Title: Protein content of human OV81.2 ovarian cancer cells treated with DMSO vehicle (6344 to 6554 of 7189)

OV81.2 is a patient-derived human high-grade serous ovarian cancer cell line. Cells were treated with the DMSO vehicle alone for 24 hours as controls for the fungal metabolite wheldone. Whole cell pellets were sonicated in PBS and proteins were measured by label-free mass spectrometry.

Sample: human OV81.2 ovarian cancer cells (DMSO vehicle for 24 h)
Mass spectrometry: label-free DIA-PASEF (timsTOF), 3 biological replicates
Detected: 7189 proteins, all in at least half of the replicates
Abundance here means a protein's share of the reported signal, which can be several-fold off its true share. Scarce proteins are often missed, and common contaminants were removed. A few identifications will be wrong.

Gene	Name	Abundance (ppm)	Detected in
ERICH5	Glutamate-rich protein 5	8.7	3/3
TIMM22	Mitochondrial import inner membrane translocase subunit Tim22	8.7	3/3
LRP8	Low-density lipoprotein receptor-related protein 8	8.7	3/3
PXK	PX domain-containing protein kinase-like protein	8.7	3/3
CLIP2	CAP-Gly domain-containing linker protein 2	8.7	3/3
ZCCHC7	Zinc finger CCHC domain-containing protein 7	8.7	3/3
EPB41L1	Band 4.1-like protein 1	8.7	3/3
MAD2L1BP	MAD2L1-binding protein	8.7	3/3
PRKAR1B	cAMP-dependent protein kinase type I-beta regulatory subunit	8.7	3/3
SYTL4	Synaptotagmin-like protein 4	8.7	3/3
CMIP	C-Maf-inducing protein	8.7	3/3
BACH1	Transcription regulator protein BACH1	8.7	3/3
CLSPN	Claspin	8.7	3/3
PHF12	PHD finger protein 12	8.7	3/3
POC1A	POC1 centriolar protein homolog A	8.6	3/3
GSTCD	Glutathione S-transferase C-terminal domain-containing protein	8.6	3/3
RSRC2	Arginine/serine-rich coiled-coil protein 2	8.6	3/3
RAB4B	Ras-related protein Rab-4B	8.6	3/3
NADSYN1	Glutamine-dependent NAD(+) synthetase	8.6	3/3
KIF13A	Kinesin-like protein KIF13A	8.6	3/3
KDM2B	Lysine-specific demethylase 2B	8.6	3/3
IPO13	Importin-13	8.6	3/3
RXRB	Retinoic acid receptor RXR-beta	8.6	3/3
TDRD3	Tudor domain-containing protein 3	8.6	3/3
THBS3	Thrombospondin-3	8.6	3/3
PKP2	Plakophilin-2	8.6	3/3
ENGASE	Cytosolic endo-beta-N-acetylglucosaminidase	8.6	3/3
PRADC1	Protease-associated domain-containing protein 1	8.6	3/3
MBP	Myelin basic protein	8.6	3/3
SSBP1	Single-stranded DNA-binding protein, mitochondrial	8.6	3/3
PRKD3	Serine/threonine-protein kinase D3	8.5	3/3
ITSN1	Intersectin-1	8.5	3/3
DNAJC25	DnaJ homolog subfamily C member 25	8.5	3/3
RHOB	Rho-related GTP-binding protein RhoB	8.5	2/3
GLT8D1	Glycosyltransferase 8 domain-containing protein 1	8.5	3/3
COMMD8	COMM domain-containing protein 8	8.5	2/3
POLR1F	DNA-directed RNA polymerase I subunit RPA43	8.5	3/3
AP5M1	AP-5 complex subunit mu-1	8.5	3/3
PCDH7	Protocadherin-7	8.5	3/3
ZNF768	Zinc finger protein 768	8.5	3/3
CHMP6	Charged multivesicular body protein 6	8.5	3/3
SYNGR1	Synaptogyrin-1	8.5	3/3
INSR	Insulin receptor	8.4	3/3
KDM5A	Lysine-specific demethylase 5A	8.4	3/3
RAD54L2	Helicase ARIP4	8.4	3/3
LRATD2	Protein LRATD2	8.4	2/3
RAB39B	Ras-related protein Rab-39B	8.4	3/3
PLD2	Phospholipase D2	8.4	3/3
DAGLB	Diacylglycerol lipase-beta	8.4	3/3
COQ7	NADPH-dependent 3-demethoxyubiquinone 3-hydroxylase, mitochondrial	8.4	3/3
CLOCK	Circadian locomoter output cycles protein kaput	8.4	3/3
USP18	Ubl carboxyl-terminal hydrolase 18	8.4	3/3
KCTD15	BTB/POZ domain-containing protein KCTD15	8.4	3/3
HACD1	Very-long-chain (3R)-3-hydroxyacyl-CoA dehydratase 1	8.4	3/3
TRIM38	E3 ubiquitin-protein ligase TRIM38	8.4	3/3
DPY19L1	Protein C-mannosyl-transferase DPY19L1	8.4	3/3
OXLD1	Oxidoreductase-like domain-containing protein 1	8.4	3/3
CA12	Carbonic anhydrase 12	8.4	3/3
ASRGL1	Isoaspartyl peptidase/L-asparaginase	8.4	3/3
TICRR	Treslin	8.4	3/3
RBCK1	RanBP-type and C3HC4-type zinc finger-containing protein 1	8.4	3/3
SLC38A10	Solute carrier family 38 member 10	8.4	3/3
FBXO44	F-box only protein 44	8.4	3/3
UBTD2	Ubiquitin domain-containing protein 2	8.3	3/3
LAGE3	EKC/KEOPS complex subunit LAGE3	8.3	3/3
MMAA	Methylmalonic aciduria type A protein, mitochondrial	8.3	3/3
RRM2B	Ribonucleoside-diphosphate reductase subunit M2 B	8.3	3/3
SAC3D1	SAC3 domain-containing protein 1	8.3	3/3
TMEM120B	Transmembrane protein 120B	8.3	3/3
GATAD1	GATA zinc finger domain-containing protein 1	8.3	3/3
ARHGEF12	Rho guanine nucleotide exchange factor 12	8.3	3/3
TRAPPC9	Trafficking protein particle complex subunit 9	8.3	3/3
ALG3	Dol-P-Man:Man(5)GlcNAc(2)-PP-Dol alpha-1,3-mannosyltransferase	8.3	3/3
PODXL2	Podocalyxin-like protein 2	8.3	2/3
PROSER2	Proline and serine-rich protein 2	8.3	3/3
COQ10B	Coenzyme Q-binding protein COQ10 homolog B, mitochondrial	8.3	3/3
FOXL2	Forkhead box protein L2	8.2	3/3
AHDC1	Transcription factor Gibbin	8.2	3/3
TRAPPC10	Trafficking protein particle complex subunit 10	8.2	3/3
NUBPL	Iron-sulfur cluster transfer protein NUBPL	8.2	3/3
SMAD1	Mothers against decapentaplegic homolog 1	8.2	3/3
VPS13D	Intermembrane lipid transfer protein VPS13D	8.2	3/3
ALG10/ALG10B	Dol-P-Glc:Glc(2)Man(9)GlcNAc(2)-PP-Dol alpha-1,2-glucosyltransferase	8.2	3/3
CDC45	Cell division control protein 45 homolog	8.2	3/3
NPAT	Protein NPAT	8.2	3/3
SLC1A3	Excitatory amino acid transporter 1	8.2	3/3
TNFSF9	Tumor necrosis factor ligand superfamily member 9	8.2	3/3
DNA2	DNA replication ATP-dependent helicase/nuclease DNA2	8.2	3/3
SMAP	Small acidic protein	8.2	3/3
OTUD3	OTU domain-containing protein 3	8.1	3/3
ADCY6	Adenylate cyclase type 6	8.1	3/3
SELENOT	Thioredoxin reductase-like selenoprotein T	8.1	3/3
MED21	Mediator of RNA polymerase II transcription subunit 21	8.1	3/3
RELB	Transcription factor RelB	8.1	3/3
EME1	Structure-specific endonuclease subunit EME1	8.1	3/3
MBNL2	Muscleblind-like protein 2	8.1	3/3
C5orf24	UPF0461 protein C5orf24	8.1	3/3
ARMC5	Armadillo repeat-containing protein 5	8.1	3/3
RTTN	Rotatin	8.1	3/3
SPIRE1	Protein spire homolog 1	8.1	3/3
CHST12	Carbohydrate sulfotransferase 12	8.1	3/3
OFD1	Centriole and centriolar satellite protein OFD1	8.1	3/3
HDAC8	Histone deacetylase 8	8.1	3/3
ATG2A	Autophagy-related protein 2 homolog A	8.1	3/3
LPIN1	Phosphatidate phosphatase LPIN1	8.1	3/3
MICOS10	MICOS complex subunit MIC10	8.1	3/3
PLAUR	Urokinase plasminogen activator surface receptor	8.1	3/3
SETMAR	Histone-lysine N-methyltransferase SETMAR	8.1	3/3
PNPLA8	Calcium-independent phospholipase A2-gamma	8.1	3/3
BIRC2	Baculoviral IAP repeat-containing protein 2	8.1	3/3
MTG2	Mitochondrial ribosome-associated GTPase 2	8.1	3/3
SELENOM	Selenoprotein M	8.1	3/3
ZNF281	Zinc finger protein 281	8	3/3
SLC11A2	Natural resistance-associated macrophage protein 2	8	3/3
ZBTB17	Zinc finger and BTB domain-containing protein 17	8	3/3
CHDH	Choline dehydrogenase, mitochondrial	8	3/3
SNRNP25	U11/U12 small nuclear ribonucleoprotein 25 kDa protein	8	3/3
PLA2G15	Lysosomal phospholipase A and acyltransferase	8	3/3
CKMT2	Creatine kinase S-type, mitochondrial	8	3/3
PAIP2	Polyadenylate-binding protein-interacting protein 2	8	3/3
NAPRT	Nicotinate phosphoribosyltransferase	8	2/3
BAP1	Ubiquitin carboxyl-terminal hydrolase BAP1	8	3/3
AUH	Methylglutaconyl-CoA hydratase, mitochondrial	8	3/3
SEMA7A	Semaphorin-7A	8	2/3
RHPN2	Rhophilin-2	8	3/3
ITFG2	KICSTOR complex protein ITFG2	8	3/3
CERCAM	Inactive glycosyltransferase 25 family member 3	8	3/3
PRDM2	PR domain zinc finger protein 2	8	3/3
TTPAL	Alpha-tocopherol transfer protein-like	8	3/3
FGD4	FYVE, RhoGEF and PH domain-containing protein 4	8	3/3
ZFYVE9	Zinc finger FYVE domain-containing protein 9	7.9	3/3
DCUN1D4	DCN1-like protein 4	7.9	3/3
NFATC3	Nuclear factor of activated T-cells, cytoplasmic 3	7.9	3/3
MAPKAP1	Target of rapamycin complex 2 subunit MAPKAP1	7.9	3/3
TJAP1	Tight junction-associated protein 1	7.9	3/3
MANEA	Glycoprotein endo-alpha-1,2-mannosidase	7.9	3/3
WASHC2A	WASH complex subunit 2A	7.9	3/3
DNTTIP1	Deoxynucleotidyltransferase terminal-interacting protein 1	7.9	3/3
ZBTB4	Zinc finger and BTB domain-containing protein 4	7.9	3/3
CEP135	Centrosomal protein of 135 kDa	7.9	3/3
PAFAH2	Platelet-activating factor acetylhydrolase 2, cytoplasmic	7.9	3/3
ERICH1	Glutamate-rich protein 1	7.9	3/3
CD70	CD70 antigen	7.9	3/3
ADCY3	Adenylate cyclase type 3	7.9	3/3
PRR11	Proline-rich protein 11	7.9	3/3
MYH7	Myosin-7	7.9	3/3
JMY	Junction-mediating and -regulatory protein	7.9	3/3
AGPAT1	1-acyl-sn-glycerol-3-phosphate acyltransferase alpha	7.8	3/3
POGLUT2	Protein O-glucosyltransferase 2	7.8	3/3
ENTPD4	Ectonucleoside triphosphate diphosphohydrolase 4	7.8	3/3
ZFP36L1	mRNA decay activator protein ZFP36L1	7.8	3/3
TMPPE	Transmembrane protein with metallophosphoesterase domain	7.8	3/3
PPTC7	Protein phosphatase PTC7 homolog	7.8	3/3
SDC1	Syndecan-1	7.8	3/3
MEX3D	RNA-binding protein MEX3D	7.8	3/3
NCAM2	Neural cell adhesion molecule 2	7.8	3/3
SNTA1	Alpha-1-syntrophin	7.8	3/3
ABAT	4-aminobutyrate aminotransferase, mitochondrial	7.8	3/3
PIAS2	E3 SUMO-protein ligase PIAS2	7.8	3/3
RNF168	E3 ubiquitin-protein ligase RNF168	7.8	3/3
PAN3	PAN2-PAN3 deadenylation complex subunit PAN3	7.8	3/3
R3HDM4	R3H domain-containing protein 4	7.7	3/3
H1-3	Histone H1.3	7.7	3/3
MFSD1	Lysosomal dipeptide transporter MFSD1	7.7	3/3
MIEF1	Mitochondrial dynamics protein MIEF1	7.7	3/3
TMEM115	Transmembrane protein 115	7.7	3/3
LYSMD3	LysM and putative peptidoglycan-binding domain-containing protein 3	7.7	3/3
SOX9	Transcription factor SOX-9	7.7	2/3
POMGNT2	Protein O-linked-mannose beta-1,4-N-acetylglucosaminyltransferase 2	7.7	3/3
ZFAND5	AN1-type zinc finger protein 5	7.7	3/3
CSNK1G1	Casein kinase I isoform gamma-1	7.7	3/3
SLC2A6	Solute carrier family 2, facilitated glucose transporter member 6	7.7	3/3
RMI1	RecQ-mediated genome instability protein 1	7.7	3/3
KCTD20	BTB/POZ domain-containing protein KCTD20	7.7	3/3
ATM	Serine-protein kinase ATM	7.7	3/3
SIRPA	Tyrosine-protein phosphatase non-receptor type substrate 1	7.7	3/3
AMACR	Alpha-methylacyl-CoA racemase	7.7	3/3
PDCL	Phosducin-like protein	7.7	3/3
IFT74	Intraflagellar transport protein 74 homolog	7.7	3/3
BRF1	Transcription factor IIIB 90 kDa subunit	7.6	3/3
FBLN1	Fibulin-1	7.6	3/3
GGT7	Glutathione hydrolase 7	7.6	3/3
RNF123	E3 ubiquitin-protein ligase RNF123	7.6	3/3
TECPR2	Tectonin beta-propeller repeat-containing protein 2	7.6	3/3
HASPIN	Serine/threonine-protein kinase haspin	7.6	3/3
TRAF7	E3 ubiquitin-protein ligase TRAF7	7.6	3/3
TWNK	Twinkle mtDNA helicase	7.6	3/3
WDR20	WD repeat-containing protein 20	7.5	3/3
FGFR1OP2	FGFR1 oncogene partner 2	7.5	3/3
CIC	Protein capicua homolog	7.5	3/3
DNMT3A	DNA (cytosine-5)-methyltransferase 3A	7.5	3/3
AAMDC	Mth938 domain-containing protein	7.5	3/3
RCE1	CAAX prenyl protease 2	7.5	3/3
EPS8L2	Epidermal growth factor receptor kinase substrate 8-like protein 2	7.5	3/3
AIRIM	AFG2-interacting ribosome maturation factor	7.5	2/3
ZNF316	Zinc finger protein 316	7.5	3/3
HFE	Hereditary hemochromatosis protein	7.5	3/3
RNF170	E3 ubiquitin-protein ligase RNF170	7.5	3/3
SH3BGR	SH3 domain-binding glutamic acid-rich protein	7.5	3/3
SLC41A3	Solute carrier family 41 member 3	7.5	3/3
ARMC7	Armadillo repeat-containing protein 7	7.5	3/3
OGDHL	2-oxoglutarate dehydrogenase-like, mitochondrial	7.5	3/3
PHF19	PHD finger protein 19	7.4	3/3
ZNF292	Zinc finger protein 292	7.4	2/3
SYNJ2	Synaptojanin-2	7.4	3/3
NFYA	Nuclear transcription factor Y subunit alpha	7.4	3/3
EPN2	Epsin-2	7.4	3/3
BCL2L1	Bcl-2-like protein 1	7.4	3/3
CYB561D2	Transmembrane reductase CYB561D2	7.4	3/3
DPYD	Dihydropyrimidine dehydrogenase [NADP(+)]	7.4	3/3
SLC33A1	Acetyl-coenzyme A transporter 1	7.4	3/3